# ABI1 (Abl interactor 1), Macaca fascicularis

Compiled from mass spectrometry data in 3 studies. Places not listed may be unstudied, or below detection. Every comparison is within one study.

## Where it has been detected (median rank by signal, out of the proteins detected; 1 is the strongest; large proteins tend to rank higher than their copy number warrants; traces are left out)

- cerebral cortex; no. 580 of 5300 (1 study)
- spinal cord; no. 1000 of 5200 (1 study)
- liver; no. 2300 of 4300 (1 study)

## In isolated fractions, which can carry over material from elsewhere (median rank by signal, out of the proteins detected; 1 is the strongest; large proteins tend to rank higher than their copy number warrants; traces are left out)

- cerebral cortex, synaptosomes; no. 590 of 7900 (1 study)